# Proteins in human primary lung adenocarcinoma tumour tissue (rows 1–377 of 2642)

Primary lung adenocarcinoma tumours from patients were lysed and their proteins digested and measured by mass spectrometry. Each extract was mixed with a heavy-isotope-labelled super-SILAC standard, a pool of labelled cancer cell lines used as a common reference. The values here come from the unlabelled channel, so they reflect the tumour tissue itself. The study collected these tumours to compare them with brain metastases, of which this cancer is the most common source.

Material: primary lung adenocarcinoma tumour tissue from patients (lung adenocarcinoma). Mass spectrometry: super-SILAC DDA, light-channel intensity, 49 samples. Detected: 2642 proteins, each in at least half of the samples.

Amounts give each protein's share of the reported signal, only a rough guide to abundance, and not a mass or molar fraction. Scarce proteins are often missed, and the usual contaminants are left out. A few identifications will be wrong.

  ACTG1 [6.9%]
  VIM [3.7%]
  HBB [3.6%]
  H4C1 [2.5%]
  GAPDH [2.4%]
  IGHG1 [2.2%]
  ALB [2.2%]
  MYH9 [1.9%]
  H2BC4/H2BC14/H2BC15/… [1.9%]
  TUBB4B [1.7%]
  ANXA2/ANXA2P2 [1.7%]
  FLNA [1.6%]
  H2AC14/H2AC12/H2AJ/… [1.5%]
  TUBA1B [1.3%]
  HBA1 [1.3%]
  KRT8 [1.1%]
  ALDOA [1%]
  EEF1A1/EEF1A1P5 [0.98%]
  ENO1 [0.96%]
  LMNA [0.92%]
  PKM [0.84%]
  KRT19 [0.82%]
  IGKC [0.8%]
  H3C15 [0.72%]
  KRT7 [0.68%]
  PPIA [0.62%]
  YWHAZ [0.62%]
  HSPA5 [0.62%]
  IGLC3/IGLC2 [0.6%]
  ACTN4 [0.59%]
  FN1 [0.59%]
  HSP90AA1 [0.59%]
  KRT18 [0.57%]
  HSPA8 [0.56%]
  PLEC [0.52%]
  PDIA3 [0.51%]
  TAGLN2 [0.51%]
  HSP90B1 [0.5%]
  COL1A1 [0.49%]
  LDHA [0.48%]
  ATP5F1B [0.47%]
  TKT [0.45%]
  H1-2 [0.45%]
  IGHG2 [0.44%]
  TUBB [0.43%]
  CLTC [0.43%]
  ANXA1 [0.42%]
  P4HB [0.4%]
  HNRNPA2B1 [0.39%]
  EEF2 [0.39%]
  HSPB1 [0.39%]
  DEFA3 [0.39%]
  HSP90AB1 [0.38%]
  TPM3 [0.38%]
  FBN1 [0.37%]
  S100A11 [0.36%]
  COL6A3 [0.36%]
  PRDX1 [0.34%]
  IGHA1 [0.31%]
  MYL6 [0.31%]
  TGM2 [0.31%]
  AHNAK [0.31%]
  HSPA1B/HSPA1A [0.29%]
  TLN1 [0.29%]
  ATP5F1A [0.29%]
  PGK1 [0.28%]
  COL1A2 [0.28%]
  CFL1 [0.27%]
  HNRNPU [0.24%]
  CALR [0.24%]
  HSPD1 [0.24%]
  POSTN [0.24%]
  PDIA6 [0.23%]
  MDH2 [0.23%]
  MSN [0.23%]
  NPM1 [0.22%]
  HNRNPK [0.22%]
  CANX [0.21%]
  HNRNPA1 [0.21%]
  ACTN1 [0.21%]
  GSN [0.21%]
  H3-3A [0.2%]
  SERPINH1 [0.2%]
  S100A10 [0.19%]
  VCP [0.18%]
  ANXA6 [0.18%]
  ANXA5 [0.17%]
  IQGAP1 [0.17%]
  CTSD [0.17%]
  PFN1 [0.17%]
  GPI [0.16%]
  CAP1 [0.16%]
  PPIB [0.15%]
  DYNC1H1 [0.15%]
  PDIA4 [0.15%]
  FGB [0.15%]
  AGR2 [0.15%]
  HNRNPM [0.15%]
  TGFBI [0.15%]
  TUBB8 [0.15%]
  FLNB [0.14%]
  VDAC1 [0.14%]
  NCL [0.14%]
  RPSA/RPSA2 [0.14%]
  FGG [0.14%]
  YWHAE [0.14%]
  TAGLN [0.14%]
  SERPINA1 [0.13%]
  HNRNPL [0.13%]
  LCP1 [0.13%]
  RPN1 [0.13%]
  PCBP1 [0.13%]
  HMGB1/HMGB1P1 [0.13%]
  HNRNPA3 [0.13%]
  RACK1 [0.13%]
  CALM3/CALM2/CALM1 [0.13%]
  GDI2 [0.13%]
  NAPSA [0.13%]
  H1-5 [0.13%]
  GANAB [0.12%]
  COL6A1 [0.12%]
  ACTR3 [0.12%]
  VCL [0.12%]
  SPTBN1 [0.12%]
  HNRNPC [0.12%]
  SLC25A6 [0.12%]
  SPTAN1 [0.12%]
  C3 [0.12%]
  TF [0.12%]
  MVP [0.11%]
  S100A6 [0.11%]
  EEF1G [0.11%]
  EIF4A1 [0.11%]
  PTBP1 [0.11%]
  HSPA9 [0.11%]
  PEBP1 [0.11%]
  HLA-A [0.11%]
  XRCC5 [0.11%]
  XRCC6 [0.11%]
  MYH10 [0.1%]
  PLS3 [0.1%]
  TPM4 [0.1%]
  IGHG3 [0.1%]
  UBA1 [0.1%]
  RPN2 [0.099%]
  RRBP1 [0.098%]
  TUFM [0.097%]
  HSPG2 [0.096%]
  WDR1 [0.096%]
  EEF1D [0.093%]
  RPL4 [0.093%]
  CLIC1 [0.092%]
  YWHAB [0.092%]
  VDAC2 [0.092%]
  MYL9 [0.092%]
  TUBB2A [0.091%]
  TXNDC5 [0.09%]
  SFPQ [0.09%]
  HADHA [0.09%]
  CKAP4 [0.09%]
  SND1 [0.088%]
  VTN [0.088%]
  RPS3 [0.087%]
  DPYSL2 [0.087%]
  HNRNPH1 [0.086%]
  MACROH2A1 [0.086%]
  LMNB1 [0.085%]
  YWHAG [0.085%]
  LDHB [0.085%]
  COL6A2 [0.085%]
  EPHX1 [0.084%]
  CAPG [0.083%]
  NME2 [0.083%]
  HNRNPD [0.082%]
  WARS1 [0.081%]
  APOA1 [0.08%]
  H1-4 [0.08%]
  PHB1 [0.079%]
  DHX9 [0.079%]
  GLUD1/GLUD2 [0.078%]
  RPLP2 [0.077%]
  RPS8 [0.075%]
  TNC [0.075%]
  FGA [0.074%]
  COPA [0.074%]
  FASN [0.073%]
  CS [0.073%]
  BGN [0.073%]
  EZR [0.072%]
  LUM [0.071%]
  PHB2 [0.071%]
  PRDX5 [0.07%]
  ACTR2 [0.068%]
  PRKDC [0.068%]
  CCT3 [0.068%]
  SEPTIN2 [0.068%]
  RPLP0/RPLP0P6 [0.067%]
  ATP1A1 [0.066%]
  RPS27A/UBC [0.066%]
  RPS18 [0.066%]
  CLU [0.065%]
  RPL6 [0.065%]
  SYNCRIP [0.065%]
  CORO1A [0.065%]
  RPL7 [0.064%]
  YWHAQ [0.064%]
  RPL7A [0.064%]
  RPS3A [0.063%]
  PRDX3 [0.063%]
  H3C1/H3-4 [0.062%]
  RAB1B/RAB1C [0.062%]
  H1-0 [0.062%]
  RPS7 [0.061%]
  MYH11 [0.06%]
  DDX39B [0.06%]
  ILF3 [0.06%]
  LGALS1 [0.059%]
  MYL12A/MYL12B [0.059%]
  RPL3 [0.059%]
  ANXA4 [0.059%]
  RPS4X [0.059%]
  HADHB [0.058%]
  SLC25A3 [0.058%]
  MIF [0.058%]
  SRSF3 [0.057%]
  DDOST [0.057%]
  APCS [0.056%]
  CAPN2 [0.056%]
  CAPZB [0.055%]
  CALD1 [0.055%]
  LGALS3 [0.054%]
  GNAI2 [0.054%]
  IGHM [0.054%]
  GNB1 [0.054%]
  SEPTIN7 [0.054%]
  GSTP1 [0.054%]
  MYOF [0.053%]
  CAPZA1 [0.052%]
  STAT1 [0.052%]
  MATR3 [0.051%]
  EIF5A/EIF5A2 [0.051%]
  PABPC1 [0.051%]
  LYZ [0.05%]
  H3-7 [0.05%]
  LMAN1 [0.05%]
  ITGB1 [0.05%]
  CSRP1 [0.05%]
  DDX5 [0.049%]
  TRIM28 [0.049%]
  CTNNA1 [0.049%]
  RPS2 [0.049%]
  LRPPRC [0.049%]
  DPYSL3 [0.049%]
  CAND1 [0.048%]
  LRRC59 [0.048%]
  RPS19 [0.048%]
  SFN [0.048%]
  RPS12 [0.047%]
  HSPE1 [0.047%]
  STIP1 [0.047%]
  RPL5 [0.047%]
  ARPC2 [0.047%]
  RBMX [0.047%]
  H2BC21/H2BC3/H2BC17/… [0.047%]
  SRSF1 [0.047%]
  ACO2 [0.046%]
  RPS14 [0.045%]
  COPB1 [0.045%]
  EPRS1 [0.045%]
  A2M [0.045%]
  S100A4 [0.045%]
  NONO [0.045%]
  CYB5R3 [0.045%]
  TPM1 [0.045%]
  SEPTIN9 [0.045%]
  TMED10 [0.044%]
  RTN4 [0.044%]
  RPL30 [0.043%]
  ACTBL2 [0.043%]
  IDH2 [0.043%]
  ATP5PO [0.042%]
  PA2G4 [0.042%]
  GOT2 [0.042%]
  CCT2 [0.042%]
  COPB2 [0.042%]
  CAPNS1 [0.042%]
  PGD [0.042%]
  RPL10A [0.042%]
  HP [0.041%]
  A0A1W2PNV4 (Actin-related protein 2/3 complex subunit 1A) [0.041%]
  G6PD [0.041%]
  HSPA6 [0.041%]
  NDRG1 [0.041%]
  UQCRC1 [0.041%]
  SOD2 [0.04%]
  PPP2R1A [0.04%]
  UQCRC2 [0.04%]
  PARP1 [0.04%]
  RPS6 [0.04%]
  COPG1 [0.04%]
  RPL12 [0.04%]
  KPNB1 [0.04%]
  RNH1 [0.039%]
  TALDO1 [0.039%]
  PCBP2 [0.039%]
  PRKCSH [0.039%]
  CCT6A [0.039%]
  CCT8 [0.038%]
  CCT5 [0.038%]
  HDLBP [0.038%]
  PRDX2 [0.037%]
  ARF1/ARF3 [0.037%]
  PRDX6 [0.037%]
  MT-CO2 [0.037%]
  HMGA1 [0.037%]
  NAMPT [0.037%]
  SERPINB1 [0.037%]
  ARPC4 [0.037%]
  TUBA1C [0.036%]
  RPL11 [0.036%]
  CCT7 [0.036%]
  LMAN2 [0.036%]
  CNN3 [0.035%]
  PSME2 [0.035%]
  RPL23A [0.035%]
  RPL13 [0.035%]
  RPL18 [0.035%]
  APEX1 [0.035%]
  ILF2 [0.035%]
  EFEMP1 [0.035%]
  RAB6A [0.035%]
  TCP1 [0.035%]
  HLA-DRA [0.035%]
  RPL10 [0.035%]
  VARS1 [0.035%]
  ZYX [0.035%]
  RPS9 [0.035%]
  UGGT1 [0.035%]
  HYOU1 [0.035%]
  MFAP4 [0.034%]
  SET [0.034%]
  ERP29 [0.034%]
  ATP2A2 [0.034%]
  RPL15 [0.034%]
  SDHA [0.034%]
  YWHAH [0.034%]
  APMAP [0.033%]
  B2M [0.033%]
  HBD [0.033%]
  AK2 [0.033%]
  SQOR [0.033%]
  PRELP [0.033%]
  AP2B1 [0.033%]
  PPP1CA [0.033%]
  COL4A1 [0.032%]
  RPS16 [0.032%]
  TUBB3 [0.032%]
  RAC1/RAC3 [0.032%]
  IMMT [0.032%]
  SLC25A5 [0.032%]
  RAB7A [0.031%]
  PTGES3 [0.031%]
  RPS20 [0.031%]
  RPL22 [0.031%]
  SNRPD2 [0.031%]
  LTA4H [0.031%]
  PRDX4 [0.031%]
  HSD17B4 [0.031%]
  ARPC3 [0.031%]
  PTMA [0.031%]
  SEC22B [0.03%]
  UGDH [0.03%]
  PYGB [0.03%]
  FTL [0.03%]
  VDAC3 [0.03%]
  MYL1/MYL3 [0.03%]
  CNN2 [0.029%]

Values are each protein's share of the total measured intensity, not absolute amounts. Keratins 8, 18, 19 and 7, typical of lung adenocarcinoma cells, rank high among cytoskeletal, histone and glycolytic proteins. Haemoglobin, albumin and immunoglobulins are also prominent, reflecting blood and plasma in the tumour tissue. Vimentin, fibronectin and type I collagen point to stromal and immune cells within the tumour.